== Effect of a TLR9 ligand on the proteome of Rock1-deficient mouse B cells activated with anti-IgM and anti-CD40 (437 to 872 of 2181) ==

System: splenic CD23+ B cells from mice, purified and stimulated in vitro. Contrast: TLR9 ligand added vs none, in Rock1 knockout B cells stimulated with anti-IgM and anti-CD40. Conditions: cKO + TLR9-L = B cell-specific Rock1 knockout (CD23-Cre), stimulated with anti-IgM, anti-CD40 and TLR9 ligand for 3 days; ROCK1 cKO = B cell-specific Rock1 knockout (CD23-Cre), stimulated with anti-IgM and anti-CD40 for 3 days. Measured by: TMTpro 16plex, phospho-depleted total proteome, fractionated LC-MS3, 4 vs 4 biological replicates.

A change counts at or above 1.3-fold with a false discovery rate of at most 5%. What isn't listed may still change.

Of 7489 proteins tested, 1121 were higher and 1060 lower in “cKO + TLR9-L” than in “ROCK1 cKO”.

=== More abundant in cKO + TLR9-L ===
gene_name,protein,factor
Lgmn,Legumain,2.1×
A0A2S0DFH2,Anti-HIV fusion peptide monocolonal anitbody light chain vFP7.03,2.1×
Usp3,Ubiquitin carboxyl-terminal hydrolase 3,2.1×
Slc37a4,"Solute carrier family 37 (glucose-6-phosphate transporter), member 4",2.1×
Gvin3,Interferon-induced very large GTPase 1,2.1×
Serpinf1,Pigment epithelium-derived factor,2.1×
Galk1,Galactokinase 1,2.1×
Tns3,Tensin-3,2.1×
Cdkn1b,Cyclin-dependent kinase inhibitor 1B,2.1×
Cltb,Clathrin light chain,2.1×
Higd1a,"HIG1 domain family member 1A, mitochondrial",2.1×
Akap12,A-kinase anchor protein 12,2.1×
Mtss1,MKIAA0429 protein,2.1×
X5J5B7,IgM heavy chain VDJ region,2.1×
Cmah,Cytidine monophosphate-N-acetylneuraminic acid hydroxylase,2×
Cdkn2d,Cyclin-dependent kinase 4 inhibitor D,2×
Usp45,Ubiquitin carboxyl-terminal hydrolase 45,2×
X5J4X2,IgM heavy chain VDJ region,2×
Aldh18a1,Delta-1-pyrroline-5-carboxylate synthase,2×
Rsc1a1,Regulatory solute carrier protein family 1 member 1,2×
Lpp,Lipoma-preferred partner homolog,2×
Ldha,L-lactate dehydrogenase,2×
Atf6,Cyclic AMP-dependent transcription factor ATF-6 alpha,2×
Ttpal,Alpha-tocopherol transfer protein-like,2×
Traf4,TNF receptor-associated factor 4,2×
Nedd4,E3 ubiquitin-protein ligase NEDD4,2×
Tpm1,Tropomyosin alpha-1 chain,2×
Nt5dc2,5'-nucleotidase domain-containing 2,2×
Acss1,"Acetyl-coenzyme A synthetase 2-like, mitochondrial",2×
Egln1,Egl nine homolog 1,2×
Fgd6,"FYVE, RhoGEF and PH domain-containing protein 6",2×
Nbr1,Next to BRCA1 gene 1 protein,2×
Aldh1l2,Formyltetrahydrofolate dehydrogenase,2×
Mlkl,Mixed lineage kinase domain-like protein,2×
Slc16a1,Monocarboxylate transporter 1,2×
Plaat3,Phospholipase A and acyltransferase 3,2×
Ptgr1,Prostaglandin reductase 1,2×
Cpox,"Oxygen-dependent coproporphyrinogen-III oxidase, mitochondrial",2×
P01662,Ig kappa chain V-III region ABPC 22/PC 9245,2×
Vmp1,Vacuole membrane protein 1,2×
Atg9a,Autophagy-related protein 9,2×
Pgk1,Phosphoglycerate kinase 1,2×
Cd55,"Complement decay-accelerating factor, GPI-anchored",2×
Kcna3,Potassium voltage-gated channel subfamily A member 3,2×
Gpx4,Phospholipid hydroperoxide glutathione peroxidase GPX4,2×
Rasa3,Ras GTPase-activating protein 3,2×
Lgals9,Galectin-9,2×
Myef2,Myelin expression factor 2,2×
Kdm4c,Lysine-specific demethylase 4C,1.9×
Ano6,Anoctamin,1.9×
Acox1,Peroxisomal acyl-coenzyme A oxidase 1,1.9×
Klhl6,Kelch-like protein 6,1.9×
Fgd3,"FYVE, RhoGEF and PH domain-containing protein 3",1.9×
Aars1,"Alanine--tRNA ligase, cytoplasmic",1.9×
X5J4F7,IgM heavy chain VDJ region,1.9×
Dap,Death-associated protein 1,1.9×
Yars,Tyrosine--tRNA ligase,1.9×
Nars1,"Asparagine--tRNA ligase, cytoplasmic",1.9×
Sdcbp,Uncharacterized protein,1.9×
Svil,Supervillin,1.9×
Snx10,PX domain-containing protein,1.9×
P4ha1,Prolyl 4-hydroxylase subunit alpha-1,1.9×
Idi1,Isopentenyl-diphosphate Delta-isomerase 1,1.9×
Haghl,Hydroxyacylglutathione hydrolase-like protein,1.9×
Fah,Fumarylacetoacetase,1.9×
Q8C708,Transmembrane protein C16orf54 homolog,1.9×
Tgfbi,Transforming growth factor-beta-induced protein ig-h3,1.9×
Ero1a,Ero1l protein,1.9×
Pgm2l1,"Glucose 1,6-bisphosphate synthase",1.9×
Gvin-ps7,Uncharacterized protein,1.9×
B3gnt8,"UDP-GlcNAc:betaGal beta-1,3-N-acetylglucosaminyltransferase 8",1.9×
Gstm1,Glutathione S-transferase Mu 1,1.9×
Lonp1,"Lon protease homolog, mitochondrial",1.9×
Papss2,3'-phosphoadenosine-5'-phosphosulfate synthase,1.9×
Pi4k2b,Phosphatidylinositol 4-kinase type 2-beta,1.9×
Cxcr5,C-X-C chemokine receptor type 5,1.9×
Abca3,Phospholipid-transporting ATPase ABCA3,1.9×
Cmas,CMP-N-acetylneuraminic acid synthase,1.9×
Slc31a1,Copper transporter,1.9×
Cecr2,Chromatin remodeling regulator CECR2,1.9×
Clcn3,Chloride channel protein,1.9×
Acsl4,Long-chain-fatty-acid--CoA ligase 4,1.9×
Abcg2,ATP-binding cassette sub-family G member 2,1.9×
Gstm5,Glutathione S-transferase Mu 5,1.9×
Tpi1,Triosephosphate isomerase,1.9×
scFv,ScFv 6H8 protein,1.9×
Idua,Uncharacterized protein,1.9×
Fcgr2b,"Fc receptor, IgG, low affinity IIb",1.9×
Pkm,Pyruvate kinase PKM,1.9×
Dock9,Dedicator of cytokinesis protein 9,1.9×
Myl6b,Myosin light chain 6B,1.9×
Got1,"Aspartate aminotransferase, cytoplasmic",1.9×
Cpt2,"Carnitine O-palmitoyltransferase 2, mitochondrial",1.9×
Rgp1,RAB6A-GEF complex partner protein 2,1.9×
H60a,Histocompatibility antigen 60a,1.9×
Map3k5,Mitogen-activated protein kinase kinase kinase 5,1.9×
Lars1,"Leucine--tRNA ligase, cytoplasmic",1.9×
Gphn,Gephyrin,1.9×
Pfkp,"ATP-dependent 6-phosphofructokinase, platelet type",1.9×
Fut8,"Alpha-(1,6)-fucosyltransferase",1.9×
Tmem9,Proton-transporting V-type ATPase complex assembly regulator TMEM9,1.9×
Cbl,E3 ubiquitin-protein ligase CBL,1.8×
Clybl,"Citramalyl-CoA lyase, mitochondrial",1.8×
Glipr2,Golgi-associated plant pathogenesis-related protein 1,1.8×
Slc7a1,AA_permease_C domain-containing protein,1.8×
Acss2,Propionate--CoA ligase,1.8×
Ccnd3,Cyclin N-terminal domain-containing protein,1.8×
Prom1,Prominin-1,1.8×
Gnas,Guanine nucleotide-binding protein G(s) subunit alpha isoforms short,1.8×
Eif4ebp1,Eukaryotic translation initiation factor 4E-binding protein 1,1.8×
Ablim1,Actin-binding LIM protein 1,1.8×
Gsr,"Glutathione reductase, mitochondrial",1.8×
Rrm2b,Ribonucleoside-diphosphate reductase subunit M2 B,1.8×
Grhpr,Glyoxylate reductase/hydroxypyruvate reductase,1.8×
Hbs1l,HBS1-like protein,1.8×
Ly6d,Lymphocyte antigen 6D,1.8×
Nedd4l,HECT-type E3 ubiquitin transferase,1.8×
Shtn1,Shootin-1,1.8×
Gars1,Glycine--tRNA ligase,1.8×
Arl5c,ADP-ribosylation factor-like protein 5C,1.8×
Tsc22d3,TSC22 domain family protein 3,1.8×
Pnpla2,Patatin-like phospholipase domain-containing protein 2,1.8×
Slc27a1,AMP-binding domain-containing protein,1.8×
Pik3c2b,Phosphatidylinositol-4-phosphate 3-kinase,1.8×
Zbtb33,Zinc finger and BTB domain containing 33,1.8×
Hivep2,Transcription factor HIVEP2,1.8×
Casp8,Uncharacterized protein,1.8×
Man2b1,Alpha-mannosidase,1.8×
I6L991,Ig-like domain-containing protein,1.8×
Edrf1,Erythroid differentiation-related factor 1,1.8×
Desi2,Deubiquitinase DESI2,1.8×
X5J4F0,IgM heavy chain VDJ region,1.8×
Ahsa2,Activator of 90 kDa heat shock protein ATPase homolog 2,1.8×
P01671,Ig kappa chain V-III region PC 7175,1.8×
Nfxl1,"Nuclear transcription factor, X-box-binding-like 1",1.8×
Dgka,Diacylglycerol kinase alpha,1.8×
Mfsd6,Major facilitator superfamily domain-containing protein 6,1.8×
Utrn,Cytoskeletal protein,1.8×
A0A2S0DFH5,Anti-HIV fusion peptide monocolonal anitbody light chain vFP5.01,1.8×
Ceacam1,Cell adhesion molecule CEACAM1,1.8×
Lactb2,Endoribonuclease LACTB2,1.8×
Tecpr1,Tectonin beta-propeller repeat-containing protein 1,1.8×
Fam162a,Protein FAM162A,1.8×
Gale,UDP-glucose 4-epimerase,1.8×
Itm2c,Integral membrane protein 2C,1.8×
Clic4,Chloride intracellular channel protein 4,1.8×
Heatr6,HEAT repeat-containing protein 6,1.8×
Tnk2,Non-specific protein-tyrosine kinase,1.8×
Itpr3,"Inositol 1,4,5-trisphosphate-gated calcium channel ITPR3",1.8×
Itgav,Integrin alpha-V,1.8×
Stx7,Syntaxin-7,1.8×
Spn,Leukosialin,1.8×
Mtfr1,Mitochondrial fission regulator 1,1.8×
Oas3,2'-5'-oligoadenylate synthase 3,1.8×
Kdm4b,Lysine-specific demethylase 4B,1.8×
Agl,4-alpha-glucanotransferase,1.8×
Mif,Macrophage migration inhibitory factor,1.8×
Ppp3cc,Serine/threonine-protein phosphatase 2B catalytic subunit gamma isoform,1.8×
Ppp1r16b,Uncharacterized protein,1.8×
Mfge8,Lactadherin,1.8×
P01656,Ig kappa chain V-III region MOPC 70,1.8×
Napsa,Peptidase A1 domain-containing protein,1.8×
Pdss2,All trans-polyprenyl-diphosphate synthase PDSS2,1.8×
G8(anti-MRBC),G8(Anti-MRBC hybridoma) light chain,1.8×
Foxo1,Forkhead protein FKHR1,1.8×
Iars1,"Isoleucine--tRNA ligase, cytoplasmic",1.8×
EG433182,2-phospho-D-glycerate hydro-lyase,1.7×
Agpat4,1-acyl-sn-glycerol-3-phosphate acyltransferase delta,1.7×
Hsd17b7,3-keto-steroid reductase/17-beta-hydroxysteroid dehydrogenase 7,1.7×
Anxa2,Annexin,1.7×
Vps54,Vacuolar protein sorting-associated protein 54,1.7×
Pou2f2,"POU domain, class 2, transcription factor 2",1.7×
Gramd3,GRAM domain-containing 3,1.7×
Fdps,Uncharacterized protein,1.7×
Htra2,PDZ domain-containing protein,1.7×
Rab32,Ras-related protein Rab,1.7×
Suclg2,"Succinate--CoA ligase [GDP-forming] subunit beta, mitochondrial",1.7×
Samd9l,Sterile alpha motif domain-containing protein 9-like,1.7×
X5J4C4,IgM heavy chain VDJ region,1.7×
Vamp3,Vesicle-associated membrane protein 3,1.7×
Vcpkmt,Protein N-lysine methyltransferase METTL21D,1.7×
Phykpl,5-phosphohydroxy-L-lysine phospho-lyase,1.7×
Baz2a,Bromodomain adjacent to zinc finger domain protein 2A,1.7×
Dennd11,DENN domain-containing protein 11,1.7×
Acbd5,Acyl-CoA-binding domain-containing protein 5,1.7×
Otub2,Ubiquitin thioesterase OTUB2,1.7×
A0A0M3KL49,Fab4201 heavy chain,1.7×
Rras2,Ras-related protein R-Ras2,1.7×
Slfn5,Schlafen family member 5,1.7×
Phyh,"Phytanoyl-CoA dioxygenase, peroxisomal",1.7×
Lpin1,Phosphatidate phosphatase LPIN1,1.7×
Dhx58,ATP-dependent RNA helicase DHX58,1.7×
Gys1,"Glycogen [starch] synthase, muscle",1.7×
Acsl1,Long-chain-fatty-acid--CoA ligase 1,1.7×
Dusp3,Dual specificity protein phosphatase,1.7×
Zfand6,AN1-type zinc finger protein 6,1.7×
Q53VP8,Kappa chain,1.7×
Stat3,Signal transducer and activator of transcription 3,1.7×
Natd1,Protein NATD1,1.7×
Naga,Alpha-N-acetylgalactosaminidase,1.7×
Sh3pxd2a,SH3 and PX domain-containing protein 2A,1.7×
Pla2g12a,"Phospholipase A2, group XIIA",1.7×
St6gal1,"Beta-galactoside alpha-2,6-sialyltransferase 1",1.7×
Q9CY06,GLOBIN domain-containing protein,1.7×
P01644,Ig kappa chain V-V region HP R16.7,1.7×
Stk3,Non-specific serine/threonine protein kinase,1.7×
Utp11,Probable U3 small nucleolar RNA-associated protein 11,1.7×
Lmo2,Rhombotin-2,1.7×
Bach2,Transcription regulator protein BACH2,1.7×
Plcb3,"1-phosphatidylinositol 4,5-bisphosphate phosphodiesterase",1.7×
Kif21b,Kinesin-like protein KIF21B,1.7×
Zng1,Zinc-regulated GTPase metalloprotein activator 1,1.7×
Manf,Armet protein,1.7×
Tmem63a,Mechanosensitive cation channel TMEM63A,1.7×
Pelo,Protein pelota homolog,1.7×
Mix23,Protein MIX23,1.7×
Atg2b,Autophagy-related protein 2 homolog B,1.7×
Hspa1a,Heat shock 70 kDa protein 1A,1.7×

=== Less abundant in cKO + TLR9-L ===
symbol,protein,factor
Kif11,Kinesin-like protein KIF11,1.8×
Apobec2,C->U-editing enzyme APOBEC-2,1.8×
Clspn,Claspin,1.8×
Flna,Filamin-A,1.8×
Znf385a,Zinc finger protein 385A,1.8×
Cks2,Cyclin-dependent kinases regulatory subunit,1.8×
Jaml,Junctional adhesion molecule-like,1.8×
Camk2a,Calcium/calmodulin-dependent protein kinase type II subunit alpha,1.8×
Jak2,Tyrosine-protein kinase JAK2,1.8×
Casp4,Caspase-4,1.8×
Bub1b,Mitotic checkpoint serine/threonine-protein kinase BUB1 beta,1.8×
Cuedc2,CUE domain-containing protein 2,1.8×
Sh3kbp1,SH3 domain-containing kinase-binding protein 1,1.8×
Icam1,Ig-like domain-containing protein,1.8×
Filip1l,Filamin A-interacting protein 1-like,1.8×
Nfatc1,Nuclear factor of activated T-cells c1 isoform IA-IXL,1.8×
Sfi1,Protein SFI1 homolog,1.8×
Ly9,Ly9 protein,1.8×
Cd180,CD180 antigen,1.8×
Spc25,Kinetochore protein Spc25,1.8×
Usp1,Ubiquitin carboxyl-terminal hydrolase 1,1.8×
Gsn,Actin-depolymerizing factor,1.8×
Pptc7,Protein phosphatase PTC7 homolog,1.8×
Ifih1,RNA helicase,1.8×
Cep57,Centrosomal protein of 57 kDa,1.8×
Plekha1,Pleckstrin homology domain-containing family A member 1,1.8×
Rad54b,DNA repair and recombination protein RAD54B,1.8×
Rab30,Ras-related protein Rab-30,1.8×
Pole4,DNA polymerase epsilon subunit 4,1.8×
Siglec10,Sialic acid-binding Ig-like lectin 10,1.8×
Emd,Emerin,1.8×
Zwint,Outer kinetochore KNL1 complex subunit ZWINT,1.8×
B3glct,"Beta-1,3-glucosyltransferase",1.8×
Sfxn3,Sideroflexin-3,1.8×
Arl6ip6,ADP-ribosylation factor-like 6 interacting protein 6,1.8×
Parp3,Protein mono-ADP-ribosyltransferase PARP3,1.8×
Sgo1,Shugoshin 1,1.8×
Cited2,Cbp/p300-interacting transactivator 2,1.8×
Ska1,SKA complex subunit 1,1.8×
Pacs2,Phosphofurin acidic cluster sorting protein 2,1.8×
Tspan2,Tetraspanin,1.8×
Snx11,Sorting nexin-11,1.7×
Krcc1,Uncharacterized protein,1.7×
Incenp,Inner centromere protein,1.7×
Atg16l2,Protein Atg16l2,1.7×
Rnase6,Ribonuclease K6,1.7×
Mef2c,Uncharacterized protein,1.7×
Gpcpd1,Glycerophosphocholine phosphodiesterase GPCPD1,1.7×
Pip5k1c,Phosphatidylinositol 4-phosphate 5-kinase type-1 gamma,1.7×
Wdr90,WD repeat-containing protein 90,1.7×
Prkca,Protein kinase C,1.7×
Lsp1,Lymphocyte-specific protein 1,1.7×
Cdc20,Cell division cycle protein 20 homolog,1.7×
Arhgap11a,Rho GTPase-activating protein 11A,1.7×
Diaph3,Diaphanous homolog 3 (Drosophila),1.7×
Fbxo46,F-box only protein 46,1.7×
Pts,6-pyruvoyl tetrahydrobiopterin synthase,1.7×
Slc29a3,Equilibrative nucleoside transporter 3,1.7×
Ly86,Lymphocyte antigen 86,1.7×
Zfp362,Zinc finger protein 362,1.7×
Ikbke,Inhibitor of nuclear factor kappa-B kinase subunit epsilon,1.7×
Ice2,Little elongation complex subunit 2,1.7×
Bin1,Myc box-dependent-interacting protein 1,1.7×
E2f8,Transcription factor E2F8,1.7×
Tapbpl,Tapasin-related protein,1.7×
Chpf,Chondroitin sulfate synthase 2,1.7×
Ung,Uracil-DNA glycosylase,1.7×
Aggf1,Angiogenic factor with G patch and FHA domains 1,1.7×
Ring1,E3 ubiquitin-protein ligase RING1,1.7×
Fam120c,Constitutive coactivator of PPAR-gamma-like protein 2,1.7×
Zranb3,DNA annealing helicase and endonuclease ZRANB3,1.7×
Tia1,Cytotoxic granule associated RNA binding protein TIA1,1.7×
Sh2d3c,SH2 domain-containing protein 3C,1.7×
Nuf2,Kinetochore protein Nuf2,1.7×
Crtc1,CREB-regulated transcription coactivator 1,1.7×
Clptm1,Putative lipid scramblase CLPTM1,1.7×
Pdk2,"[Pyruvate dehydrogenase (acetyl-transferring)] kinase isozyme 2, mitochondrial",1.7×
Wdr53,WD repeat-containing protein 53,1.7×
Aff3,AF4/FMR2 family member 3,1.7×
Rad51,DNA repair protein RAD51 homolog 1,1.7×
Srd5a3,Polyprenal reductase,1.7×
Capg,Macrophage-capping protein,1.7×
Tpcn2,Two pore calcium channel protein 2,1.7×
Kiaa2013,Uncharacterized protein KIAA2013,1.7×
Arhgap4,Rho GTPase-activating protein 4,1.7×
Plek,Pleckstrin,1.7×
Syngr2,Synaptogyrin-2,1.7×
Kansl1,KAT8 regulatory NSL complex subunit 1,1.7×
Appl1,DCC-interacting protein 13-alpha,1.7×
Pdcd1,Programmed cell death protein 1,1.7×
Pgrmc1,Cytochrome b5 heme-binding domain-containing protein,1.7×
Trim36,E3 ubiquitin-protein ligase Trim36,1.7×
Cdk4,Cyclin-dependent kinase 4,1.7×
Dtl,Denticleless protein homolog,1.7×
Aldh16a1,Aldehyde dehydrogenase family 16 member A1,1.7×
Nampt,Nicotinamide phosphoribosyltransferase,1.7×
Wdhd1,WD repeat and HMG-box DNA-binding protein 1,1.7×
Rbm48,RNA-binding protein 48,1.7×
Nfkbie,NF-kappa-B inhibitor epsilon,1.7×
Tyw3,tRNA wybutosine-synthesizing protein 3 homolog,1.7×
Nde1,Nuclear distribution protein nudE homolog 1,1.7×
Hells,Lymphocyte-specific helicase,1.7×
P2rx4,P2X purinoceptor,1.7×
Ckap2,Cytoskeleton-associated protein 2,1.7×
Crisp3,Cysteine-rich secretory protein 3,1.7×
Mapkapk2,Non-specific serine/threonine protein kinase,1.7×
Knl1,Outer kinetochore KNL1 complex subunit KNL1,1.7×
Nsmaf,Protein FAN,1.7×
Slc44a1,Choline transporter-like protein 1,1.7×
Cetn3,Centrin-3,1.7×
Fn1,Fibronectin,1.7×
Spdl1,Protein Spindly,1.7×
Ndfip1,NEDD4 family-interacting protein 1,1.7×
Tfrc,Transferrin receptor protein 1,1.7×
Cd9,CD9 antigen,1.7×
Cnn2,Calponin,1.7×
Pdk3,Protein-serine/threonine kinase,1.7×
Mki67,Proliferation marker protein Ki-67,1.7×
Apip,Methylthioribulose-1-phosphate dehydratase,1.7×
Stmn1,Stathmin,1.7×
Ndufb11,"NADH dehydrogenase [ubiquinone] 1 beta subcomplex subunit 11, mitochondrial",1.7×
OTTMUSWSBG00059284,Immunity related GTPase family D,1.7×
Ice1,Little elongation complex subunit 1,1.7×
Rab27a,Ras-related protein Rab-27A,1.7×
Asap2,MKIAA0400 protein,1.7×
Phc2,Polyhomeotic-like protein 2,1.7×
Actr3b,Actin-related protein 3B,1.7×
Zbtb45,Zinc finger and BTB domain-containing protein 45,1.7×
Pdpr,"Pyruvate dehydrogenase phosphatase regulatory subunit, mitochondrial",1.7×
Rai1,Retinoic acid-induced protein 1,1.7×
Mlycd,"Malonyl-CoA decarboxylase, mitochondrial",1.7×
Sap30l,Histone deacetylase complex subunit SAP30L,1.7×
Cmtm3,MARVEL domain-containing protein,1.7×
Fcrla,Fc receptor-like A,1.7×
Fbxl17,F-box domain-containing protein,1.7×
Timeless,Protein timeless homolog,1.7×
Tyw1,S-adenosyl-L-methionine-dependent tRNA 4-demethylwyosine synthase TYW1,1.7×
Uap1l1,UDP-N-acetylhexosamine pyrophosphorylase-like protein 1,1.7×
Sp140,Sp140 nuclear body protein,1.6×
Pld4,5'-3' exonuclease PLD4,1.6×
Slbp,Uncharacterized protein,1.6×
Plekhm2,Pleckstrin homology domain-containing family M member 2,1.6×
Tbcc,Tubulin-folding cofactor C,1.6×
Cit,Citron Rho-interacting kinase,1.6×
Cox20,"Cytochrome c oxidase assembly protein COX20, mitochondrial",1.6×
Tmem38b,Trimeric intracellular cation channel type B,1.6×
Fignl1,Fidgetin-like protein 1,1.6×
Sh3bp2,SH3 domain-binding protein 2,1.6×
Mical1,[F-actin]-monooxygenase MICAL1,1.6×
Mndal,Myeloid cell nuclear differentiation antigen-like protein,1.6×
Arhgap24,Rho GTPase-activating protein 24,1.6×
Nnt,"NAD(P) transhydrogenase, mitochondrial",1.6×
Pfkfb3,6-phosphofructo-2-kinase,1.6×
Spc24,Kinetochore protein Spc24,1.6×
Cyb5a,Cytochrome b5,1.6×
Usp37,Ubiquitin carboxyl-terminal hydrolase 37,1.6×
Tmem260,Protein O-mannosyl-transferase TMEM260,1.6×
Leo1,RNA polymerase-associated protein LEO1,1.6×
Surf1,SURF1-like protein,1.6×
Cenph,Centromere protein H,1.6×
Fcrl1,Fc receptor-like protein 1,1.6×
Zmym1,"Zinc finger, MYM domain-containing 1",1.6×
Taf9b,Transcription initiation factor TFIID subunit 9B,1.6×
Txndc9,Thioredoxin domain-containing protein 9,1.6×
Ms4a1,B-lymphocyte antigen CD20,1.6×
Txndc5,Thioredoxin domain-containing protein 5,1.6×
Slfn2,Schlafen family member 2,1.6×
Dera,Deoxyribose-phosphate aldolase,1.6×
Trir,Telomerase RNA component interacting RNase,1.6×
Gramd1b,Protein Aster-B,1.6×
Znf593,Zinc finger protein 593,1.6×
Pwwp3a,PWWP domain-containing DNA repair factor 3A,1.6×
Tdp2,Tyrosyl-DNA phosphodiesterase 2,1.6×
Prr12,Proline-rich protein 12,1.6×
Prkd3,Protein kinase C,1.6×
Kdm2b,[Histone H3]-dimethyl-L-lysine(36) demethylase,1.6×
Tespa1,Protein TESPA1,1.6×
Rbm3,RNA-binding protein 3,1.6×
Irf5,Interferon regulatory factor 5,1.6×
Tagln2,Transgelin-2,1.6×
Bmp2k,BMP-2-inducible protein kinase,1.6×
Tmem165,Putative divalent cation/proton antiporter TMEM165,1.6×
Rtn4,Reticulon-4,1.6×
Tmem19,Transmembrane protein 19,1.6×
Stim2,Stromal interaction molecule 2,1.6×
Gripap1,GRIP1-associated protein 1,1.6×
Ilvbl,2-hydroxyacyl-CoA lyase 2,1.6×
Chaf1a,Chromatin assembly factor 1 subunit A,1.6×
Nt5dc1,5'-nucleotidase domain-containing protein 1,1.6×
Rabgef1,Rab5 GDP/GTP exchange factor,1.6×
Trim14,Uncharacterized protein,1.6×
Otud7b,OTU domain-containing protein 7B,1.6×
Nfatc2ip,NFATC2-interacting protein,1.6×
Mideas,Mitotic deacetylase-associated SANT domain protein,1.6×
Fus,RNA-binding protein FUS,1.6×
Ncoa7,Nuclear receptor coactivator 7,1.6×
Jarid2,Protein Jumonji,1.6×
9930111J21Rik1,RIKEN cDNA 9930111J21 gene 1,1.6×
Ubiad1,UbiA prenyltransferase domain-containing protein 1,1.6×
Ahdc1,Transcription factor Gibbin,1.6×
Mcm10,Protein MCM10 homolog,1.6×
Brca1,Breast cancer type 1 susceptibility protein homolog,1.6×
Sorl1,Sortilin-related receptor,1.6×
Rfx7,DNA-binding protein RFX7,1.6×
Pmf1,Polyamine-modulated factor 1,1.6×
Mms22l,Methyl methanesulfonate-sensitivity protein 22-like,1.6×
Glyctk,Glycerate kinase,1.6×
Kif20b,Kif20b protein,1.6×
Traf3ip2,TRAF3 interacting protein 2,1.6×
Tlr9,Toll-like receptor 9,1.6×
Rrm2,Uncharacterized protein,1.6×
Dennd4b,DENN domain-containing protein 4B,1.6×
Ing5,Inhibitor of growth protein 5,1.6×
Nhej1,Non-homologous end-joining factor 1,1.6×
Papolg,Poly(A) polymerase gamma,1.6×
Relb,Transcription factor RelB,1.6×
Slc25a10,Mitochondrial dicarboxylate carrier,1.6×
Sting1,Stimulator of interferon genes protein,1.6×